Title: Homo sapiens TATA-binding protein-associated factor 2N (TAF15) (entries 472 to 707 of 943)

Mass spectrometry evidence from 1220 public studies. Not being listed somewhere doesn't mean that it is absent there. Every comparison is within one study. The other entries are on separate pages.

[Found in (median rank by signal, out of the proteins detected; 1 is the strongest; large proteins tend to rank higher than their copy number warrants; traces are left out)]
- cytotrophoblast progenitor cells | #1200 of 2900 (1 study)
- breast tumor | #1500 of 4700 (4 studies, 640 to 2200)
- breast cell lines | #1000 of 2300 (1 study)
- bile duct | #1100 of 2800 (2 studies, 440 to 1800)
- THP-1 macrophages | #1500 of 4800 (9 studies, middle half 970 to 2400)
- U937 cells | #1600 of 5400 (6 studies, 470 to 2200)
- MD55A3 cells | #1900 of 7700 (1 study)
- prefrontal cortex | #1500 of 5100 (2 studies, 1100 to 2000)
- pancreatic cancer cells | #1500 of 5100 (2 studies, 500 to 2600)
- skeletal muscle | #1200 of 3100 (8 studies, middle half 1000 to 1300)
- HCA2 fibroblasts | #960 of 2000 (1 study)
- HPAC cells | #1100 of 2400 (3 studies, 980 to 1500)
- thyroid | #960 of 1900 (3 studies, 890 to 1400)
- SK-N-SH cells (Homo sapiens with Japanese encephalitis virus) | #1200 of 3200 (1 study)
- H4 cells | #1600 of 5100 (1 study)
- liver endothelial cells | #2000 of 8400 (1 study)
- MEG-01 cells | #1900 of 7300 (2 studies, 1400 to 2400)
- TEX cells | #1800 of 6800 (1 study)
- C1R cells | #1000 of 2200 (1 study)
- OCI-AML3 cells | #1400 of 4100 (3 studies, 1000 to 1500)
- U251 cells | #1600 of 5400 (3 studies, 710 to 5400)
- HK-2 cells | #1500 of 4600 (2 studies, 610 to 2400)
- Capan-2 cells | #1100 of 2400 (3 studies, 410 to 1100)
- NALM-6 cells | #2000 of 8100 (1 study)
- cervical squamous cell carcinoma cells | #1800 of 6300 (1 study)
- melanoma tumor | #1200 of 2700 (1 study)
- rectal cancer | #1400 of 4000 (1 study)
- mature monocyte-derived dendritic cells (Homo sapiens with human herpesvirus 2) | #1400 of 3800 (1 study)
- cholangiocytes | #1900 of 7500 (1 study)
- monocyte-derived mature dendritic cells | #1400 of 3900 (1 study)
- DU145 cells | #1800 of 6200 (2 studies, 1600 to 2000)
- mature monocyte-derived dendritic cells | #1400 of 3800 (1 study)
- MDA-MB-436 cells | #920 of 1600 (1 study)
- pancreatic duct-like organoids | #1600 of 5200 (2 studies, 410 to 2900)
- RPTEC/TERT1 cells | #1300 of 3300 (2 studies, 1200 to 1500)
- iPSC-derived neuronal cells | #2000 of 7600 (1 study)
- iPSC-derived endothelial cells | #1900 of 6700 (1 study)
- stratum corneum | #1400 of 3500 (1 study)
- blood neutrophils | #1300 of 3100 (9 studies, middle half 600 to 1800)
- monocyte-derived mature dendritic cells (Homo sapiens with Human alphaherpesvirus 2) | #1400 of 3900 (1 study)
- HK-2 cells (Homo sapiens with Severe acute respiratory syndrome coronavirus 2) | #1500 of 4300 (1 study)
- U1 cells (Homo sapiens with Human immunodeficiency virus 1) | #1900 of 6400 (1 study)
- HUVEC | #1900 of 6500 (5 studies, 370 to 2300)
- pericytes | #1900 of 6500 (1 study)
- foreskin fibroblasts | #1300 of 3000 (3 studies, 550 to 1900)
- HCT-15 cells | #1800 of 5900 (2 studies, 180 to 3400)
- frontal cortex | #1400 of 3500 (4 studies, 670 to 2200)
- ARPE-19 cells | #1900 of 6600 (2 studies, 590 to 3200)
- A549 cells (Homo sapiens with Influenza B virus) | #1700 of 5300 (1 study)
- NIH:OVCAR-3 cells | #1700 of 4900 (1 study)
- endothelial cells | #1600 of 4300 (1 study)
- MEL202 R625G-DEG cells | #2100 of 7900 (1 study)
- telencephalic organoids | #1800 of 5900 (1 study)
- lung adenocarcinoma cells | #2000 of 7100 (2 studies, 1200 to 2800)
- brain | #1700 of 4900 (4 studies, 420 to 2300)
- SU-DIPGXIII cells | #1200 of 2600 (1 study)
- ECRF24 cells | #1400 of 3300 (1 study)
- heart | #1300 of 3000 (2 studies, 1100 to 1500)
- WM239A cells | #2000 of 7200 (1 study)
- monocytes | #1300 of 3000 (3 studies, 530 to 1700)
- CHLA-266 cells | #1300 of 2700 (1 study)
- myoblasts (Homo sapiens with Zika virus) | #1400 of 3300 (1 study)
- Huh7 cells (Homo sapiens with SARS coronavirus) | #2000 of 6500 (1 study)
- AC16 cells | #2000 of 6500 (2 studies, 510 to 3400)
- hippocampus | #1600 of 4100 (3 studies, 1000 to 1900)
- 1BR3-hTERT cells | #2100 of 7400 (1 study)
- pancreatic ductal adenocarcinoma cells | #930 of 1400 (1 study)
- SK-N-SH cells (Homo sapiens with Severe acute respiratory syndrome coronavirus 2) | #1700 of 4600 (1 study)
- Ewing sarcoma xenograft tumors (Homo sapiens with Mus musculus) | #1800 of 5600 (1 study)
- stem cell-derived cerebral organoids | #1900 of 5600 (1 study)
- prostate cancer organoids | #2100 of 7100 (1 study)
- BT-474 cells | #1900 of 5800 (4 studies, 65 to 3400)
- Huh7 cells (Homo sapiens with Zika virus) | #1100 of 1800 (1 study)
- ascending colon | #1200 of 2300 (1 study)
- giant cell tumor of bone cells | #2100 of 7000 (1 study)
- SUP-T1 cells | #1300 of 2700 (2 studies, 1000 to 1600)
- OCI cells | #1300 of 2900 (1 study)
- low-density neutrophils | #1400 of 3200 (1 study)
- myoblasts | #1500 of 3400 (1 study)
- iPSC-derived macrophages | #2100 of 7200 (2 studies, 220 to 4100)
- iPSC-derived neural stem cells | #980 of 1500 (1 study)
- MFM223 and MDA-MB-231 cells | #2100 of 6900 (1 study)
- monocyte-derived mature dendritic cells (Homo sapiens with Human alphaherpesvirus 1) | #1600 of 3900 (1 study)
- high-grade glioma | #1700 of 4600 (1 study)
- left ventricle | #1800 of 5000 (5 studies, 1200 to 3200)
- placenta | #1300 of 2500 (1 study)
- Huh7 cells (Homo sapiens with Dengue virus) | #1100 of 1800 (1 study)
- HepaRG cells | #1200 of 2200 (3 studies, 1100 to 1300)
- LUHMES cells | #1800 of 4700 (2 studies, 780 to 2700)
- SK-MEL-28 cells | #2200 of 7000 (2 studies, 1900 to 2400)
- skeletal muscle myotubes | #1500 of 3400 (2 studies, 1200 to 1800)
- DKFZ-BT66 cells | #2000 of 5700 (1 study)
- mesenchymal stem cells | #1800 of 4800 (4 studies, 1000 to 2500)
- D283 Med cells | #2500 of 9600 (1 study)
- SQ20B cells | #1500 of 3200 (1 study)
- adrenal medulla | #1300 of 2400 (1 study)
- KM12L4a cells | #2000 of 5600 (1 study)
- tumor interstitial fluid | #1200 of 2200 (1 study)
- intrahepatic cholangiocarcinoma cell lines | #1300 of 2700 (1 study)
- WaGa cells (Homo sapiens with Merkel cell polyomavirus) | #1600 of 4000 (1 study)
- motor cortex | #1400 of 3000 (1 study)
- MDA-MB-468 cells | #2100 of 6700 (3 studies, 1300 to 2300)
- BT-20 cells | #2000 of 6000 (2 studies, 1900 to 2200)
- urothelial tumor cells | #1600 of 3700 (1 study)
- colorectal adenoma | #1900 of 5200 (2 studies, 220 to 3600)
- synovial membrane | #2200 of 7000 (1 study)
- HepAD38 cells | #1800 of 4400 (1 study)
- iPSC-derived neural stem cells (Homo sapiens with Dengue virus) | #1000 of 1500 (1 study)
- CD8+ CAR-T cells | #2100 of 6400 (1 study)
- GAMG cells | #2200 of 7000 (2 studies, 1000 to 3400)
- seminal vesicle | #1100 of 1800 (1 study)
- PC-3 cells | #2000 of 5800 (8 studies, middle half 770 to 2700)
- Hs 766T cells | #1300 of 2400 (2 studies)
- SCC61 cells | #1500 of 3300 (1 study)
- HFE cells | #1100 of 1700 (1 study)
- circulating osteoprogenitor cells | #1400 of 2900 (1 study)
- myotubes | #1600 of 3700 (2 studies, 780 to 2500)
- iPSC-derived neural stem cells (Homo sapiens with Zika virus) | #1000 of 1500 (1 study)
- 1321N1 cells | #2800 of 11000 (1 study)
- cortical organoids | #1900 of 4900 (4 studies, 510 to 2800)
- vertebra bone marrow | #2000 of 5400 (1 study)
- BPH1 cells | #1100 of 1600 (1 study)
- bladder cancer cell lines | #1900 of 4900 (1 study)
- gingival fibroblasts (Homo sapiens with Human alphaherpesvirus 1) | #2000 of 5200 (1 study)
- medulloblastoma tumor | #2500 of 8300 (1 study)
- DKFZ-BT40 cells | #2000 of 5600 (1 study)
- cerebral cortex | #2100 of 6200 (2 studies, 1700 to 2600)
- lung tumor | #1900 of 4700 (5 studies, 240 to 2400)
- lentoid bodies | #2600 of 8700 (1 study)
- SW480 and SW620 cells | #1700 of 3700 (1 study)
- CuFi-5 cells | #1700 of 3700 (1 study)
- CFPAC-1 cells | #1300 of 2200 (2 studies, 1200 to 1400)
- thrombus | #1300 of 2300 (1 study)
- LN-229 cells | #1500 of 2900 (1 study)
- cartilage chondrocytes | #1500 of 3100 (1 study)
- SF188 cells | #1500 of 2800 (1 study)
- paraganglioma | #1600 of 3500 (1 study)
- myospheres | #1400 of 2500 (1 study)
- visceral adipose tissue | #1400 of 2500 (1 study)
- retinal pigment epithelium | #2400 of 7100 (1 study)
- cultured adipocytes | #2200 of 6000 (1 study)
- urothelial tumoroids | #1800 of 3800 (1 study)
- parietal cortex | #1700 of 3700 (1 study)
- iPSC-derived retinal pigment epithelium | #2500 of 7600 (1 study)
- lung | #2100 of 5300 (6 studies, 240 to 3600)
- BEAS-2B cells | #2000 of 5100 (2 studies, 1700 to 2400)
- enteroids | #2300 of 6300 (1 study)
- Huh7 cells (Homo sapiens with Poliovirus) | #1200 of 1800 (1 study)
- LM2 cells | #2500 of 7400 (1 study)
- SUM159PT cells | #2200 of 5500 (5 studies, 670 to 2800)
- OVSAHO cells | #2000 of 5000 (1 study)
- monocytes (Homo sapiens with Zika virus) | #1600 of 2800 (1 study)
- craniopharyngioma | #1800 of 3600 (1 study)
- HFF-1 cells (Homo sapiens with Human betaherpesvirus 5) | #2100 of 5100 (1 study)
- sputum | #1300 of 1800 (1 study)
- trophectoderm stem cells | #1600 of 3000 (1 study)
- neutrophils | #1900 of 3900 (2 studies, 1500 to 2200)
- ACH-3P cells | #1500 of 2600 (1 study)
- SK-N-BE(2) cells | #2400 of 6600 (2 studies, 1200 to 3700)
- cancer-associated fibroblasts | #2400 of 6700 (2 studies, 2200 to 2700)
- prostate tumor orthograft (Homo sapiens with Mus musculus) | #1600 of 3000 (1 study)
- hepatic stellate cells | #2400 of 6400 (1 study)
- LGG275 astrocytoma cells | #2200 of 5300 (1 study)
- SNU-C5 cells (Homo sapiens with Escherichia coli) | #2900 of 9100 (1 study)
- mature monocyte-derived dendritic cells (Homo sapiens with human herpesvirus 1) | #1900 of 3800 (1 study)
- placental villi | #1700 of 3200 (1 study)
- iPSC-derived midbrain dopaminergic neurons | #2500 of 6800 (2 studies, 920 to 4100)
- cardiac fibroblasts | #1700 of 3200 (2 studies, 1000 to 2400)
- ovary | #1800 of 3600 (2 studies, 860 to 2800)
- neural stem cell spheroids | #1600 of 2600 (1 study)
- SNU-C5 cells | #2700 of 8000 (1 study)
- anterior lens capsule | #2300 of 5500 (1 study)
- adrenal gland | #2200 of 4900 (2 studies, 1600 to 2800)
- placental villi (Homo sapiens with Zika virus) | #1800 of 3200 (1 study)
- chronic lymphocytic leukemia cells | #1900 of 3800 (3 studies, 950 to 2400)
- premotor cortex | #1900 of 3700 (1 study)
- epithelial cells | #1700 of 2900 (1 study)
- medulloblastoma | #2800 of 7700 (2 studies, 2400 to 3100)
- 3D bone model | #1800 of 3300 (1 study)
- bone marrow mesenchymal stem cells | #2700 of 7100 (1 study)
- cerebellum | #1800 of 3300 (3 studies, 1300 to 2000)
- osteosarcoma cells | #2700 of 7100 (1 study)
- colon mucosa | #2100 of 4200 (3 studies, 840 to 2500)
- LN-18 cells | #1500 of 2300 (1 study)
- left ventricle myocardium | #1700 of 2800 (1 study)
- anus | #1600 of 2600 (1 study)
- HFF-1 cells (Homo sapiens with Monkeypox virus) | #1800 of 3000 (1 study)
- iPSC-derived podocytes | #1900 of 3400 (1 study)
- MCF7 and T47D cells | #2800 of 7400 (1 study)
- HFFF-TERT fibroblasts (Homo sapiens with human cytomegalovirus) | #2500 of 5800 (1 study)
- 451Lu cells | #2100 of 4000 (1 study)
- skull bone marrow | #2200 of 4300 (1 study)
- HMEC-1 cells | #1900 of 3300 (1 study)
- primary hepatocytes | #2500 of 5400 (2 studies, 1300 to 3600)
- HT-1080 cells | #2400 of 5000 (5 studies, 910 to 4400)
- IMR-90 cells | #2900 of 7500 (1 study)
- A549-hACE2 cells (Homo sapiens with Severe acute respiratory syndrome coronavirus 2) | #2800 of 6700 (1 study)
- honeycomb cyst airway | #2000 of 3500 (1 study)
- pleura | #2500 of 5500 (1 study)
- endothelial colony forming cells | #3100 of 8300 (1 study)
- iPSC-derived neural cells | #3100 of 8300 (1 study)
- A549-hACE2 cells | #2800 of 6700 (1 study)
- A1847 cells | #2300 of 4400 (1 study)
- CaOV3 cells | #2400 of 5000 (1 study)
- trophoblast stem cells | #2500 of 5200 (2 studies, 1400 to 3500)
- temporal lobe | #2100 of 3800 (1 study)
- Tig120 fibroblasts | #2100 of 3500 (1 study)
- H4 neuroglioma cells | #2100 of 3500 (1 study)
- HCC1937 cells | #2300 of 4100 (1 study)
- UPMM3 cells | #2100 of 3200 (1 study)
- THP-1 cells (Homo sapiens with Mycobacterium marinum) | #2100 of 3100 (1 study)
- right atrium | #2700 of 5200 (2 studies, 2600 to 2900)
- macrophages | #2400 of 3900 (1 study)
- liver metastasis | #3200 of 7000 (1 study)
- OMM2.3 cells | #2200 of 3300 (1 study)
- soleus muscle | #2600 of 4700 (2 studies, 2400 to 2900)
- osteoblasts | #3200 of 7100 (1 study)
- HCCLM3 cells | #3000 of 5800 (1 study)
- CD4+ CAR-T cells | #2800 of 5100 (1 study)
- LM3 cells | #2800 of 5300 (1 study)
- pelvis | #2900 of 5400 (1 study)
- cultured breast cell line | #3300 of 6900 (1 study)
- JSQ-3 cells | #2200 of 3300 (1 study)
- hippocampal graft (Homo sapiens with Mus musculus) | #3500 of 7600 (1 study)
- KURAMOCHI cells | #2800 of 5100 (1 study)
- kidney cortex | #3100 of 6200 (1 study)
- AC16 cells (Homo sapiens with Severe acute respiratory syndrome coronavirus 2) | #2700 of 4400 (1 study)
- transplanted colon organoids | #2800 of 4700 (1 study)
- MKL-1 cells (Homo sapiens with Merkel cell polyomavirus) | #2600 of 3900 (1 study)
- Huh1 cells | #3200 of 5900 (2 studies, 2600 to 3700)
- coronary artery smooth muscle cells | #2600 of 3800 (1 study)
- dental pulp stem cells | #2800 of 4400 (1 study)
- stem cell-derived cardiomyocyte aggregates | #2600 of 4000 (1 study)
- left atrium | #3000 of 5300 (1 study)
- interventricular septum | #3100 of 5400 (1 study)
- HD-MB03 cells | #2800 of 4300 (2 studies, 2400 to 3200)